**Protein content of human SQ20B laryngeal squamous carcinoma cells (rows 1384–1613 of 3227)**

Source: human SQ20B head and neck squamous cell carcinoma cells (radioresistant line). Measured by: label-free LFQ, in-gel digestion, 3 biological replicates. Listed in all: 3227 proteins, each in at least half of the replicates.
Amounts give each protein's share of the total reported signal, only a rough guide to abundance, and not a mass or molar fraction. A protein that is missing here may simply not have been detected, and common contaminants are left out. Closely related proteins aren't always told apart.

Rank,Symbol,Accession,Name,Amount (ppm)
1384,MRRF,Q96E11,"Ribosome-recycling factor, mitochondrial",58
1385,MRPL1,Q9BYD6,Large ribosomal subunit protein uL1m,58
1386,ARHGEF1,M0QZR4,Rho guanine nucleotide exchange factor 1,58
1387,CUTA,O60888,Protein CutA,58
1388,ARFGAP1,Q8N6T3,ADP-ribosylation factor GTPase-activating protein 1,58
1389,TSHZ1,Q6ZSZ6,Teashirt homolog 1,58
1390,OSBPL3,Q9H4L5,Oxysterol-binding protein-related protein 3,58
1391,SORD,Q00796,Sorbitol dehydrogenase,58
1392,CKMT1A,P12532,"Creatine kinase U-type, mitochondrial",58
1393,CBFB,Q13951,Core-binding factor subunit beta,57
1394,MYH14,Q7Z406,Myosin-14,57
1395,BLVRA,P53004,Biliverdin reductase A,57
1396,MYDGF,Q969H8,Myeloid-derived growth factor,57
1397,AHCYL1,O43865,S-adenosylhomocysteine hydrolase-like protein 1,57
1398,SAP18,O00422,Histone deacetylase complex subunit SAP18,57
1399,SNX1,Q13596,Sorting nexin-1,57
1400,MGST1,P10620,Microsomal glutathione S-transferase 1,57
1401,CNP,P09543,"2',3'-cyclic-nucleotide 3'-phosphodiesterase",57
1402,DECR1,Q16698,"2,4-dienoyl-CoA reductase [(3E)-enoyl-CoA-producing], mitochondrial",57
1403,TIMM44,O43615,Mitochondrial import inner membrane translocase subunit TIM44,57
1404,UAP1,Q16222,UDP-N-acetylhexosamine pyrophosphorylase,56
1405,UNC45A,Q9H3U1,Protein unc-45 homolog A,56
1406,DERA,Q9Y315,Deoxyribose-phosphate aldolase,56
1407,DAP3,P51398,Small ribosomal subunit protein mS29,56
1408,RPL22L1,C9JYQ9,60S ribosomal protein L22-like 1,56
1409,NPM3,O75607,Nucleoplasmin-3,56
1410,OAS3,Q9Y6K5,2'-5'-oligoadenylate synthase 3,56
1411,HCCS,P53701,Holocytochrome c-type synthase,56
1412,DPY30,Q9C005,Protein dpy-30 homolog,56
1413,COASY,Q13057,Bifunctional coenzyme A synthase,55
1414,SF3A2,Q15428,Splicing factor 3A subunit 2,55
1415,ADH5,P11766,Alcohol dehydrogenase class-3,55
1416,MRPS16,Q9Y3D3,Small ribosomal subunit protein bS16m,55
1417,TBC1D15,Q8TC07,TBC1 domain family member 15,55
1418,GRB2,P62993,Growth factor receptor-bound protein 2,55
1419,SEPT7,E7ES33,Septin-7,55
1420,NUP50,Q9UKX7,Nuclear pore complex protein Nup50,55
1421,MRPS22,G5E9W7,"28S ribosomal protein S22, mitochondrial",55
1422,RAD50,Q92878,DNA repair protein RAD50,55
1423,HCFC1,A6NEM2,Host cell factor 1,55
1424,SEC23IP,Q9Y6Y8,SEC23-interacting protein,55
1425,PDXDC1,H3BND4,Pyridoxal-dependent decarboxylase domain-containing protein 1,55
1426,SPATS2L,Q9NUQ6,SPATS2-like protein,55
1427,ITPA,Q9BY32,Inosine triphosphate pyrophosphatase,55
1428,OXSR1,O95747,Serine/threonine-protein kinase OSR1,55
1429,STXBP2,A0A087WWS7,Syntaxin-binding protein 2,55
1430,TXNL1,O43396,Thioredoxin-like protein 1,55
1431,TXNDC12,O95881,Thioredoxin domain-containing protein 12,54
1432,LANCL2,Q9NS86,LanC-like protein 2,54
1433,THUMPD1,Q9NXG2,THUMP domain-containing protein 1,54
1434,GPS1,C9JFE4,COP9 signalosome complex subunit 1,54
1435,PQBP1,O60828,Polyglutamine-binding protein 1,54
1436,MARK2,E7ETY4,Serine/threonine-protein kinase MARK2,54
1437,HMBS,F5H345,Porphobilinogen deaminase,54
1438,IKBIP,Q70UQ0,Inhibitor of nuclear factor kappa-B kinase-interacting protein,54
1439,C9orf78,Q9NZ63,Splicing factor C9orf78,54
1440,AMPD2,Q01433,AMP deaminase 2,54
1441,QTRT2,Q9H974,Queuine tRNA-ribosyltransferase accessory subunit 2,54
1442,NDUFS3,O75489,"NADH dehydrogenase [ubiquinone] iron-sulfur protein 3, mitochondrial",53
1443,SRI,C9J0K6,Sorcin,53
1444,DDAH1,O94760,"N(G),N(G)-dimethylarginine dimethylaminohydrolase 1",53
1445,NEDD8,Q15843,Ubiquitin-like protein NEDD8,53
1446,NIP7,Q9Y221,60S ribosome subunit biogenesis protein NIP7 homolog,53
1447,TRMT6,Q9UJA5,tRNA (adenine(58)-N(1))-methyltransferase non-catalytic subunit TRM6,53
1448,MTA2,O94776,Metastasis-associated protein MTA2,53
1449,DSG2,Q14126,Desmoglein-2,53
1450,SH3GLB2,B7ZC38,Endophilin-B2,53
1451,SAMD9,Q5K651,Sterile alpha motif domain-containing protein 9,53
1452,CUL4B,K4DI93,Cullin-4B,53
1453,ZC3H14,G3V256,Zinc finger CCCH domain-containing protein 14,53
1454,ADAR,P55265,Double-stranded RNA-specific adenosine deaminase,53
1455,PREP,P48147,Prolyl endopeptidase,53
1456,RPA3,P35244,Replication protein A 14 kDa subunit,53
1457,TRMT61A,Q96FX7,tRNA (adenine(58)-N(1))-methyltransferase catalytic subunit TRMT61A,53
1458,RPAP3,Q9H6T3,RNA polymerase II-associated protein 3,53
1459,PRPF40A,O75400,Pre-mRNA-processing factor 40 homolog A,53
1460,ECI2,A0A0C4DGA2,"Enoyl-CoA delta isomerase 2, mitochondrial",52
1461,CSNK1A1,P48729,Casein kinase I isoform alpha,52
1462,PRPS1,P60891,Ribose-phosphate pyrophosphokinase 1,52
1463,MRPS27,G5EA06,"28S ribosomal protein S27, mitochondrial",52
1464,VTI1B,Q9UEU0,Vesicle transport through interaction with t-SNAREs homolog 1B,52
1465,YTHDF3,Q7Z739,YTH domain-containing family protein 3,52
1466,SLC4A1AP,Q9BWU0,Kanadaptin,52
1467,MCCC2,Q9HCC0,"Methylcrotonoyl-CoA carboxylase beta chain, mitochondrial",52
1468,EXOSC6,Q5RKV6,Exosome complex component MTR3,52
1469,TAF15,A0A075B7D9,TATA-binding protein-associated factor 2N,52
1470,ISG15,A0A096LNZ9,Ubiquitin-like protein ISG15,52
1471,PURB,Q96QR8,Transcriptional regulator protein Pur-beta,52
1472,RTF2,Q9BY42,Replication termination factor 2,52
1473,LSM2,Q9Y333,U6 snRNA-associated Sm-like protein LSm2,52
1474,PRKAR2A,P13861,cAMP-dependent protein kinase type II-alpha regulatory subunit,52
1475,ALDH16A1,Q8IZ83,Aldehyde dehydrogenase family 16 member A1,52
1476,NUP214,P35658,Nuclear pore complex protein Nup214,52
1477,AIFM1,O95831,"Apoptosis-inducing factor 1, mitochondrial",52
1478,RBM26,Q5T8P6,RNA-binding protein 26,51
1479,SYMPK,Q92797,Symplekin,51
1480,PGP,A6NDG6,Glycerol-3-phosphate phosphatase,51
1481,NOMO1,A0A0G2JN29,Nodal modulator 1,51
1482,CLPTM1,O96005,Putative lipid scramblase CLPTM1,51
1483,CISD2,Q8N5K1,CDGSH iron-sulfur domain-containing protein 2,51
1484,PGRMC2,O15173,Membrane-associated progesterone receptor component 2,51
1485,RNASEH2C,H0YEF3,Ribonuclease H2 subunit C,51
1486,TBRG4,Q969Z0,FAST kinase domain-containing protein 4,50
1487,TRIP10,W4VSQ9,Cdc42-interacting protein 4,50
1488,MOGS,Q13724,Mannosyl-oligosaccharide glucosidase,50
1489,SDHB,P21912,"Succinate dehydrogenase [ubiquinone] iron-sulfur subunit, mitochondrial",50
1490,MMAB,Q96EY8,Corrinoid adenosyltransferase MMAB,50
1491,CASP8,Q14790,Caspase-8,50
1492,AP1B1,Q10567,AP-1 complex subunit beta-1,50
1493,PSME3IP1,Q9GZU8,PSME3-interacting protein,50
1494,TBCB,Q99426,Tubulin-folding cofactor B,50
1495,GOSR1,E9PCW1,Golgi SNAP receptor complex member 1,50
1496,ICAM1,P05362,Intercellular adhesion molecule 1,50
1497,PPM1F,P49593,Protein phosphatase 1F,50
1498,VAMP3,Q15836,Vesicle-associated membrane protein 3,50
1499,SYTL2,Q9HCH5,Synaptotagmin-like protein 2,50
1500,TMED4,Q7Z7H5,Transmembrane emp24 domain-containing protein 4,50
1501,ASPH,Q12797,Aspartyl/asparaginyl beta-hydroxylase,50
1502,YLPM1,P49750,YLP motif-containing protein 1,49
1503,ARFIP1,P53367,Arfaptin-1,49
1504,LMAN1,P49257,Protein ERGIC-53,49
1505,FAM98B,Q52LJ0,Protein FAM98B,49
1506,ATP6V1B2,P21281,"V-type proton ATPase subunit B, brain isoform",49
1507,BTG3,Q14201,Protein BTG3,49
1508,RAC2,P15153,Ras-related C3 botulinum toxin substrate 2,49
1509,PDLIM7,Q9NR12,PDZ and LIM domain protein 7,49
1510,FOXK1,P85037,Forkhead box protein K1,49
1511,STOM,P27105,Stomatin,49
1512,PRPSAP2,O60256,Phosphoribosyl pyrophosphate synthase-associated protein 2,49
1513,VTA1,A0A087WY55,Vacuolar protein sorting-associated protein VTA1 homolog,49
1514,DNAJA3,Q96EY1,"DnaJ homolog subfamily A member 3, mitochondrial",49
1515,RRP15,Q9Y3B9,RRP15-like protein,48
1516,KIF4A,O95239,Chromosome-associated kinesin KIF4A,48
1517,STX12,B1AJQ6,Syntaxin-12,48
1518,ATP6V1E1,P36543,V-type proton ATPase subunit E 1,48
1519,EHBP1L1,Q8N3D4,EH domain-binding protein 1-like protein 1,48
1520,PDCD4,Q53EL6,Programmed cell death protein 4,48
1521,CWC15,Q9P013,Spliceosome-associated protein CWC15 homolog,48
1522,PURA,Q00577,Transcriptional activator protein Pur-alpha,48
1523,PFKL,P17858,"ATP-dependent 6-phosphofructokinase, liver type",48
1524,NIBAN1,Q9BZQ8,Protein Niban 1,48
1525,SCYL1,E9PS17,N-terminal kinase-like protein,48
1526,MRPL49,Q13405,Large ribosomal subunit protein mL49,48
1527,CALD1,E9PGZ1,Caldesmon,47
1528,DPYSL2,Q16555,Dihydropyrimidinase-related protein 2,47
1529,CZIB,Q9NWV4,CXXC motif containing zinc binding protein,47
1530,UFL1,O94874,E3 UFM1-protein ligase 1,47
1531,FAU,E9PR30,40S ribosomal protein S30,47
1532,PDHB,P11177,"Pyruvate dehydrogenase E1 component subunit beta, mitochondrial",47
1533,RAE1,P78406,mRNA export factor RAE1,47
1534,ZFP36L1,G3V2D5,"Zinc finger protein 36, C3H1 type-like 1",47
1535,MYO18A,A0A0D9SFK2,Unconventional myosin-XVIIIa,47
1536,SARG,Q9BW04,Specifically androgen-regulated gene protein,47
1537,NAGK,Q9UJ70,N-acetyl-D-glucosamine kinase,47
1538,ANKRD35,F6XZD3,Ankyrin repeat domain-containing protein 35,47
1539,CDK11B,A0A0D9SEI3,Cyclin-dependent kinase 11B,47
1540,PTPN11,Q06124,Tyrosine-protein phosphatase non-receptor type 11,47
1541,SRP54,P61011,Signal recognition particle subunit SRP54,47
1542,CDA,P32320,Cytidine deaminase,46
1543,MRPL47,Q9HD33,Large ribosomal subunit protein uL29m,46
1544,CYB5A,P00167,Cytochrome b5,46
1545,UBE2C,O00762,Ubiquitin-conjugating enzyme E2 C,46
1546,PHLDA2,Q53GA4,Pleckstrin homology-like domain family A member 2,46
1547,HIBCH,Q6NVY1,"3-hydroxyisobutyryl-CoA hydrolase, mitochondrial",46
1548,NOC3L,Q8WTT2,Nucleolar complex protein 3 homolog,46
1549,XPO7,E7ESC6,Exportin-7,46
1550,PLCB3,Q01970,"1-phosphatidylinositol 4,5-bisphosphate phosphodiesterase beta-3",46
1551,CSTF2,E7EWR4,Cleavage stimulation factor subunit 2,46
1552,ME1,P48163,NADP-dependent malic enzyme,46
1553,C9orf43,Q8TAL5,Uncharacterized protein C9orf43,46
1554,EIF2B1,Q14232,Translation initiation factor eIF2B subunit alpha,46
1555,PTBP3,O95758,Polypyrimidine tract-binding protein 3,46
1556,HOMER3,Q9NSC5,Homer protein homolog 3,46
1557,COPS7A,Q9UBW8,COP9 signalosome complex subunit 7a,46
1558,WDR43,Q15061,WD repeat-containing protein 43,45
1559,ZC3HAV1,Q7Z2W4,Zinc finger CCCH-type antiviral protein 1,45
1560,RTF1,Q92541,RNA polymerase-associated protein RTF1 homolog,45
1561,RNASEH2B,A0A087WXR7,Ribonuclease H2 subunit B,45
1562,POLR2C,P19387,DNA-directed RNA polymerase II subunit RPB3,45
1563,NAXE,Q8NCW5,NAD(P)H-hydrate epimerase,45
1564,LAMP1,P11279,Lysosome-associated membrane glycoprotein 1,45
1565,IL18,Q14116,Interleukin-18,45
1566,METTL1,Q9UBP6,tRNA (guanine-N(7)-)-methyltransferase,45
1567,UBFD1,H3BRL3,Ubiquitin domain-containing protein UBFD1,45
1568,DNAJC2,Q99543,DnaJ homolog subfamily C member 2,45
1569,AP1M2,Q9Y6Q5,AP-1 complex subunit mu-2,45
1570,COX5A,P20674,"Cytochrome c oxidase subunit 5A, mitochondrial",45
1571,NFKB1,P19838,Nuclear factor NF-kappa-B p105 subunit,45
1572,MRPS9,P82933,Small ribosomal subunit protein uS9m,45
1573,DYNC1LI1,Q9Y6G9,Cytoplasmic dynein 1 light intermediate chain 1,45
1574,TIAL1,Q01085,Nucleolysin TIAR,45
1575,PPFIBP1,Q86W92,Liprin-beta-1,44
1576,PES1,B5MCF9,Pescadillo homolog,44
1577,PAFAH1B1,P43034,Platelet-activating factor acetylhydrolase IB subunit beta,44
1578,CCDC47,Q96A33,PAT complex subunit CCDC47,44
1579,RFC1,P35251,Replication factor C subunit 1,44
1580,CYC1,P08574,"Cytochrome c1, heme protein, mitochondrial",44
1581,GLG1,Q92896,Golgi apparatus protein 1,44
1582,NFKBIB,I3L4X3,NF-kappa-B inhibitor beta,44
1583,CCDC6,Q16204,Coiled-coil domain-containing protein 6,44
1584,UCK2,Q9BZX2,Uridine-cytidine kinase 2,44
1585,ZFP91,A0A0A6YYC7,E3 ubiquitin-protein ligase ZFP91,44
1586,QDPR,P09417,Dihydropteridine reductase,44
1587,DCPS,Q96C86,m7GpppX diphosphatase,44
1588,NT5C2,P49902,Cytosolic purine 5'-nucleotidase,44
1589,GDI1,P31150,Rab GDP dissociation inhibitor alpha,44
1590,CIAO2B,Q9Y3D0,Cytosolic iron-sulfur assembly component 2B,44
1591,AKAP12,Q02952,A-kinase anchor protein 12,44
1592,NAT10,Q9H0A0,RNA cytidine acetyltransferase,44
1593,PNPO,Q9NVS9,Pyridoxine-5'-phosphate oxidase,43
1594,RRM2,P31350,Ribonucleoside-diphosphate reductase subunit M2,43
1595,ATF1,P18846,Cyclic AMP-dependent transcription factor ATF-1,43
1596,PAPSS1,O43252,Bifunctional 3'-phosphoadenosine 5'-phosphosulfate synthase 1,43
1597,BAZ1A,Q9NRL2,Bromodomain adjacent to zinc finger domain protein 1A,43
1598,MECP2,A0A087WXF0,Methyl-CpG-binding protein 2,43
1599,CTSZ,Q9UBR2,Cathepsin Z,43
1600,NCLN,K7EMW4,Nicalin,43
1601,DDX39A,O00148,ATP-dependent RNA helicase DDX39A,43
1602,STK10,O94804,Serine/threonine-protein kinase 10,43
1603,NUP62,P37198,Nuclear pore glycoprotein p62,43
1604,ARG2,P78540,"Arginase-2, mitochondrial",43
1605,CHMP4A,E9PSI1,Uncharacterized protein,43
1606,COG5,Q9UP83,Conserved oligomeric Golgi complex subunit 5,43
1607,ACADM,B7Z9I1,"Medium-chain specific acyl-CoA dehydrogenase, mitochondrial",43
1608,CYR61,A0A087WVM3,Protein CYR61,43
1609,PC,P11498,"Pyruvate carboxylase, mitochondrial",43
1610,GIGYF2,Q6Y7W6,GRB10-interacting GYF protein 2,43
1611,THOC3,Q96J01,THO complex subunit 3,43
1612,POLR1C,O15160,DNA-directed RNA polymerases I and III subunit RPAC1,43
1613,HSP90AB4P,Q58FF6,Putative heat shock protein HSP 90-beta 4,43